Title: MRC1 – Macrophage mannose receptor 1 in Homo sapiens

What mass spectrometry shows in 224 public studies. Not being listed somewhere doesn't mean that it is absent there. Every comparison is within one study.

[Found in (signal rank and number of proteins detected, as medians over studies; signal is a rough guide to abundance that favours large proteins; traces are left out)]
- breast milk | rank 15 of 270 (2 studies, 9 to 21)
- pleura | rank 97 of 5500 (1 study)
- monocyte-derived dendritic cells | rank 65 of 2100 (1 study)
- synovial membrane | rank 180 of 7000 (1 study)
- mature monocyte-derived dendritic cells (Homo sapiens with human herpesvirus 2) | rank 140 of 3800 (1 study)
- monocyte-derived mature dendritic cells (Homo sapiens with Human alphaherpesvirus 2) | rank 140 of 3900 (1 study)
- mature monocyte-derived dendritic cells (Homo sapiens with human herpesvirus 1) | rank 140 of 3800 (1 study)
- mature monocyte-derived dendritic cells | rank 150 of 3800 (1 study)
- monocyte-derived mature dendritic cells | rank 160 of 3900 (1 study)
- monocyte-derived mature dendritic cells (Homo sapiens with Human alphaherpesvirus 1) | rank 170 of 3900 (1 study)
- colon submucosa/wall | rank 200 of 3000 (1 study)
- liver sinusoidal endothelial cells | rank 310 of 6800 (1 study)
- bronchoalveolar lavage fluid | rank 180 of 1900 (4 studies, 160 to 500)
- lung microvascular endothelial cells | rank 320 of 4600 (1 study)
- monocyte-derived macrophages | rank 320 of 3400 (9 studies, middle half 270 to 550)
- metastatic tumor | rank 260 of 2100 (1 study)
- dermal microvascular endothelial cells | rank 660 of 6500 (1 study)
- circulating osteoprogenitor cells | rank 450 of 2900 (1 study)
- fibroblastic foci | rank 460 of 2700 (1 study)
- NP/inner annulus fibrosus | rank 280 of 990 (1 study)
- epithelium overlying fibroblastic foci | rank 470 of 2500 (1 study)
- macrophages | rank 560 of 3600 (2 studies, 230 to 890)
- dermal lymphatic endothelial cells | rank 720 of 4600 (1 study)
- feces | rank 260 of 610 (1 study)
- Burkitt lymphoma tumor | rank 780 of 4900 (1 study)
- thoracic aorta | rank 940 of 6800 (1 study)
- nasal mucosa | rank 720 of 4000 (1 study)
- head and neck squamous cell carcinoma tumor | rank 1100 of 9200 (1 study)
- acute myeloid leukemia cells | rank 780 of 4300 (1 study)
- cerebrospinal fluid | rank 390 of 860 (17 studies, middle half 330 to 550)
- lymph node perfusate | rank 530 of 1500 (1 study)
- meninges | rank 750 of 2800 (2 studies, 640 to 860)
- visceral adipose tissue | rank 710 of 2400 (2 studies, 480 to 940)
- blood plasma | rank 450 of 930 (5 studies, 240 to 760)
- vertebral bone marrow | rank 420 of 760 (1 study)
- urinary bladder | rank 1000 of 4600 (1 study)
- blood | rank 440 of 710 (1 study)
- MUTZ-3 cells | rank 1100 of 4200 (1 study)
- skin | rank 1000 of 3700 (7 studies, 420 to 2800)
- dermal interstitial fluid | rank 600 of 1300 (1 study)
- bile duct | rank 1100 of 4600 (1 study)
- muscle-tendon tissue | rank 940 of 3000 (1 study)
- microglia | rank 1500 of 7200 (1 study)
- iPSC-derived macrophages | rank 1200 of 4500 (4 studies, 250 to 1900)
- adrenal gland | rank 1400 of 6300 (3 studies, 1100 to 1600)
- placental villi | rank 1000 of 3200 (1 study)
- aortic valve | rank 1100 of 3800 (1 study)
- kidney cortex | rank 1400 of 6200 (1 study)
- placental villi (Homo sapiens with Zika virus) | rank 1000 of 3200 (1 study)
- carotid artery | rank 860 of 2200 (1 study)
- surgical drain fluid | rank 770 of 1700 (1 study)
- breast | rank 1400 of 5900 (3 studies, 1000 to 2900)
- liver | rank 1300 of 4800 (18 studies, middle half 980 to 1500)
- pancreatic stroma | rank 1400 of 5300 (1 study)
- Merkel cell carcinoma xenograft tumor (Homo sapiens with Mus musculus) | rank 2000 of 11000 (1 study)
- subcutaneous adipose tissue | rank 1100 of 3100 (4 studies, 1100 to 1400)
- mitral valve | rank 1100 of 3000 (1 study)
- skull | rank 1300 of 4200 (2 studies, 630 to 2000)
- sonicate fluid | rank 1100 of 2700 (1 study)
- lung alveoli | rank 850 of 1700 (1 study)
- pancreatic tumor stroma | rank 920 of 1900 (1 study)
- pancreatic tumor | rank 1500 of 5100 (4 studies, 330 to 2400)
- amniotic fluid | rank 880 of 1700 (2 studies, 680 to 1100)
- lung | rank 1200 of 3200 (8 studies, middle half 870 to 1400)
- colon mucosa | rank 1400 of 4200 (3 studies, 1300 to 2000)
- thyroid gland | rank 1400 of 4000 (1 study)
- appendix | rank 1000 of 2000 (1 study)
- mature scar | rank 890 of 1400 (1 study)
- temporal artery | rank 1500 of 4200 (1 study)
- lung tumor | rank 1700 of 4700 (5 studies, 530 to 2000)
- kidney | rank 1800 of 5200 (2 studies, 1200 to 2300)
- thyroid | rank 1100 of 1900 (1 study)
- melanoma | rank 2000 of 6100 (2 studies, 1600 to 2400)
- femoral artery | rank 1500 of 3600 (1 study)
- anus | rank 1300 of 2600 (1 study)
- vertebra | rank 2000 of 5700 (1 study)
- pelvis | rank 2000 of 5400 (1 study)
- hCMEC/D3 cells | rank 1500 of 3200 (1 study)
- infrarenal aorta | rank 1300 of 2300 (1 study)
- liver metastasis | rank 2400 of 7000 (1 study)
- olfactory mucosa | rank 1600 of 3300 (1 study)
- skull bone marrow | rank 1900 of 4300 (1 study)
- metastatic pancreatic ductal adenocarcinoma tumor | rank 2400 of 7000 (1 study)
- vertebra bone marrow | rank 2100 of 5400 (1 study)
- oocytes | rank 1300 of 1900 (1 study)
- colon organoids | rank 2600 of 7500 (1 study)
- heart left ventricle | rank 2500 of 6800 (2 studies, 2200 to 2800)
- meningioma | rank 1500 of 2100 (1 study)
- myocardium | rank 1700 of 2800 (1 study)
- tumor interstitial fluid | rank 1500 of 2200 (1 study)
- transplanted colon organoids | rank 2700 of 6700 (1 study)
- colon | rank 2200 of 4400 (5 studies, 280 to 3000)
- kidney tubulointerstitium | rank 2800 of 6800 (1 study)
- left atrium | rank 2500 of 5300 (1 study)
- right atrial appendage | rank 2100 of 3900 (1 study)
- iPSC-derived microglia | rank 2400 of 4800 (4 studies, 270 to 4700)
- AML blasts | rank 2700 of 5800 (2 studies, 2100 to 3300)
- left ventricle | rank 2600 of 5000 (5 studies, 2100 to 3200)
- carotid atherosclerotic plaque | rank 2400 of 4400 (1 study)
- spleen | rank 2100 of 3200 (1 study)
- heart | rank 2400 of 4200 (1 study)
- Huh7 xenograft tumor (Homo sapiens with Mus musculus) | rank 2400 of 4400 (1 study)
- pelvis bone marrow | rank 2800 of 5500 (1 study)
- colorectal tumor | rank 3000 of 6100 (3 studies, 1800 to 4000)
- exocrine pancreas parenchyma | rank 2900 of 5900 (1 study)
- soleus muscle | rank 2900 of 5800 (1 study)
- craniopharyngioma | rank 2300 of 3600 (1 study)
- pheochromocytoma cells | rank 2400 of 3600 (1 study)
- right atrium | rank 2900 of 5300 (1 study)
- peripheral blood leukocytes | rank 2700 of 4100 (1 study)
- kidney tubules | rank 3100 of 5000 (1 study)
- liver endothelial cells | rank 4100 of 8400 (1 study)
- interventricular septum | rank 3300 of 5400 (1 study)
- exocrine pancreas | rank 3900 of 6700 (1 study)
- choroid plexus organoids | rank 3900 of 6300 (1 study)
- esophagus | rank 3800 of 6000 (1 study)
- kidney endothelial cells | rank 4900 of 8500 (1 study)
- CD4+ T cells | rank 4700 of 7700 (1 study)
- cardiac endothelial cells | rank 5100 of 8400 (1 study)
- ovarian tumor | rank 4800 of 7300 (3 studies, 2400 to 5100)
- lentoid bodies | rank 5800 of 8700 (1 study)
- brain endothelial cells | rank 5800 of 8500 (1 study)

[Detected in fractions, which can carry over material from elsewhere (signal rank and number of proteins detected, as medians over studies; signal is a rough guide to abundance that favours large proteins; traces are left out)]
- breast milk, milk serum | rank 14 of 200 (1 study)
- bronchoalveolar lavage fluid, depleted of abundant proteins | rank 47 of 1200 (2 studies, 31 to 63)
- metastatic melanoma tissue, extracellular vesicles | rank 290 of 6000 (1 study)
- appendix, lysosome-enriched fraction | rank 180 of 2100 (1 study)
- breast adipose tissue, extracellular vesicles | rank 230 of 2300 (1 study)
- blood serum, depleted of abundant proteins | rank 200 of 1100 (2 studies, 120 to 280)
- adipocytes, extracellular vesicles | rank 210 of 920 (1 study)
- aortic valve, extracellular vesicles | rank 220 of 900 (1 study)
- blood plasma, depleted of abundant proteins | rank 240 of 1000 (4 studies, 220 to 300)
- cerebrospinal fluid, extracellular vesicles | rank 280 of 1300 (1 study)
- plasma cells, cell surface | rank 490 of 3500 (1 study)
- carotid atherosclerotic plaque, extracellular vesicles | rank 250 of 900 (1 study)
- TOM-1 cells, cell surface | rank 410 of 2300 (1 study)
- liver, microsomes | rank 590 of 3800 (1 study)
- cerebral cortex, microvessels | rank 1300 of 6100 (1 study)

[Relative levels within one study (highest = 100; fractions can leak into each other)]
- Kupffer cells 100, liver sinusoidal endothelial cells 35, hepatocytes 1
- TOM-1 cells cell surface 100, SUP-B15 cells cell surface 27, BV-173 cells cell surface 9
- Kasumi-10 cells 100, SUP-B15 cells 77, NALL-1 cells 52, TMD5 cells 50, down to COG-LL-317 cells 4
- stromal vascular fraction 100, white adipose tissue 38

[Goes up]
- extracellular vesicles isolated from human amniotic fluid | term vs second trimester gestation | 2.4-fold (n=6)
- infrarenal abdominal aorta tissue from human adults | aneurysm tissue without thrombus vs control aorta | 2.2-fold (n=5)
- macrophages differentiated from human induced pluripotent stem cells | IL-4 (48 h) vs untreated | 11-fold (n=3)
- RIPA-soluble protein fraction of human liver tissue | severe alcohol-related hepatitis vs alcohol-related cirrhosis | 1.7-fold (n=12)
- monocyte-derived myeloid cells from healthy human blood donors vs monocytes from healthy human blood donors | M1 macrophages vs monocytes | 21-fold (n=3)
- monocyte-derived myeloid cells from healthy human blood donors vs monocytes from healthy human blood donors | M2 macrophages vs monocytes | 160-fold (n=3)
- human macrophages cultured on type I collagen | M2a vs M1 polarization, both in 2D culture | 5.2-fold (n=2)
- surface proteins of human monocyte-derived macrophages differentiated in culture from CD14+ blood monocytes | interleukin-4 (M2a polarisation) vs M-CSF-only control | 2.1-fold (n=2)
- primary human monocyte-derived macrophages differentiated in vitro from blood CD14+ monocytes | M2a (M-CSF, then IL-4 and IL-13) vs M1 (GM-CSF, then LPS and IFN-γ) | 3.2-fold (n=4)
- human monocyte-derived M0 macrophages differentiated in culture with M-CSF | extracellular ORF8 (48 h) vs mock | 1.9-fold (n=3)
- formalin-fixed paraffin-embedded pancreas tissue from people | pancreatic ductal adenocarcinoma vs normal | 2.2-fold (n=9)
- urine of people in living kidney transplantation | recipients 4 weeks after transplantation vs donors before transplantation | 3-fold (n=23)

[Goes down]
- adrenal gland tissue from children | adrenocortical tumour vs normal adrenal tissue | 3.3-fold (n=32)
- albumin-depleted amniotic fluid from pregnant women | about 31-33 weeks vs about 20 weeks of gestation | 1.4-fold (n=7)
- surgically resected breast tissue from patients with triple-negative breast cancer | triple-negative breast tumor vs matched adjacent non-tumor tissue | 4.7-fold (n=9)
- cerebrospinal fluid from human patients | subarachnoid hemorrhage vs control | 1.5-fold (n=4)
- extracellular vesicles isolated from the interstitium of human colon tissue | colon tumour vs non-tumour mucosa | 2.9-fold (n=10)
- colon tissue of patients with metastatic colorectal cancer | primary colorectal carcinoma vs normal adjacent mucosa | 5.9-fold (n=4)
- colon tissue from colorectal cancer patients | colorectal cancer tumor vs adjacent normal tissue | 3.8-fold (n=45)
- liver tissue from patients with hepatocellular carcinoma | hepatocellular carcinoma tumor vs adjacent non-tumor tissue | 6.5-fold (n=124)
- liver tissue of hepatocellular carcinoma patients | hepatocellular carcinoma tumor vs matched adjacent non-tumor tissue | 2.8-fold (n=8)
- liver tissue of patients with metastatic colorectal cancer vs colon tissue of patients with metastatic colorectal cancer | liver metastasis vs normal adjacent colon mucosa | 4.9-fold (n=4)
- formalin-fixed paraffin-embedded liver tissue from patients with hepatocellular carcinoma | lymphocyte-rich hepatocellular carcinoma vs adjacent normal tissue | 1.6-fold (n=13)
- immune cell-depleted cell pellets (tumor, hepatocyte and stromal cells) from liver tissue of patients with hepatocellular carcinoma | hepatocellular carcinoma tumor vs adjacent non-tumorous liver | 2.3-fold (n=29)
- lung tissue of non-small cell lung cancer patients | lung tumor vs normal tumor-adjacent tissue | 3-fold (n=25)
- early-stage non-small cell lung cancer tumours | squamous cell carcinoma vs adenocarcinoma | 1.4-fold (n=32)
- early-stage non-small cell lung cancer tumours | large cell neuroendocrine carcinoma vs adenocarcinoma | 1.4-fold (n=10)
- surface proteins of human monocyte-derived macrophages differentiated in culture from CD14+ blood monocytes | interferon gamma (M1 polarisation) vs M-CSF-only control | 12-fold (n=2)
- in vitro polarized macrophages derived from blood monocytes of healthy donors | M1 polarization (LPS + IFN-gamma) vs M2 polarization (IL-4 + IL-13) | 3.3-fold (n=3)
- monocyte-derived myeloid cells from healthy human blood donors | CAF-induced MDSC vs immature dendritic cells | 2.8-fold (n=3)
- right ventricular myocardium of human hearts | HFrEF without right ventricular dysfunction vs non-failing donor hearts | 2.1-fold (n=10)
- right ventricular myocardium of human hearts | HFrEF with right ventricular dysfunction vs non-failing donor hearts | 2-fold (n=10)
- sonicate fluid from arthroplasty components removed at revision surgery from people | periprosthetic joint infection vs non-infectious arthroplasty failure | 2.4-fold (n=24)

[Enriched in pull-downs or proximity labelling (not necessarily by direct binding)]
- anti-galectin-9 immunoprecipitates from human monocyte-derived dendritic cells vs anti-IgG isotype control immunoprecipitates from human monocyte-derived dendritic cells | galectin-9 IP vs isotype IgG IP | 7.2-fold (n=3)

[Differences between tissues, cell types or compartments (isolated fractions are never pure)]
- Homo sapiens extracellular vesicles | adipocyte-fraction EVs vs stromal vascular fraction EVs | 2-fold higher (n=11)
- Homo sapiens | primary adipocytes vs stromal vascular fraction | 16-fold lower (n=7)
- extracellular vesicles isolated by density gradient from postmortem brain tissue of individuals with Alzheimer's disease | density fraction 4 (endo-lysosomal-enriched EVs) vs fraction 1 (plasma membrane-enriched EVs) | 3.1-fold higher (n=8)
- extracellular vesicles isolated by density gradient from postmortem brain tissue of individuals with Alzheimer's disease | density fraction 7 (mitochondria-enriched EVs) vs fraction 4 (endo-lysosomal-enriched EVs) | 2-fold lower (n=8)
- archival FFPE triple-negative breast cancer tissue, laser-microdissected cellular neighborhoods | immune-enriched vs tumor-enriched cellular neighborhood | quantified only in immune-enriched (n=4)
- cortical brain tissue of healthy adult humans | isolated cerebral vessels vs bulk cortical tissue | 3.9-fold higher (n=4)
- laser-capture microdissected formalin-fixed lung tissue from humans | epithelium overlying fibroblastic foci vs IPF alveoli | 3.1-fold higher (n=11)
- laser-capture microdissected formalin-fixed lung tissue from humans | fibroblastic foci vs IPF alveoli | 2.9-fold higher (n=12)
- Homo sapiens | liver sinusoidal endothelial cells vs hepatocytes | 34-fold higher (n=3)
- Homo sapiens | stroma vs tumor epithelium | 4-fold higher (n=15)
- Homo sapiens | subacromial bursa vs supraspinatus tendon | 2.4-fold higher (n=7)
- Homo sapiens | whole adipose tissue vs stromal vascular fraction | 2.5-fold lower (n=7)